## Mmp12, Macrophage metalloelastase in Rattus norvegicus

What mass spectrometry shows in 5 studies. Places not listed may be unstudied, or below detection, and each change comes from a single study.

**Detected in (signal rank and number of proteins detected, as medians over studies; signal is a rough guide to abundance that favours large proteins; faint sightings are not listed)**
biotube graft | rank 260 of 1600 (1 study)
NR8383 cells | rank 1500 of 3700 (2 studies, 810 to 2100)

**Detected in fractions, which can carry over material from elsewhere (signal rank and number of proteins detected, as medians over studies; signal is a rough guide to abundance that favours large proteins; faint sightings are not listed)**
NR8383 cells, culture medium | rank 110 of 450 (1 study)
NR8383 macrophages, culture medium | rank 150 of 540 (1 study)

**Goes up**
angiotumoroid (tumor cells plus microvascular fragments) vs tumor cell spheroid [angiotumoroids of primary rat breast tumor cells co-cultured with adipose-derived microvascular fragments in low-attachment culture vs spheroids of primary rat breast tumor cells grown in low-attachment culture]: quantified only in Angiotumoroid (n=4)
iE-DAP (24 h) vs untreated [rat alveolar macrophage NR8383 cells]: 3.3× (n=4)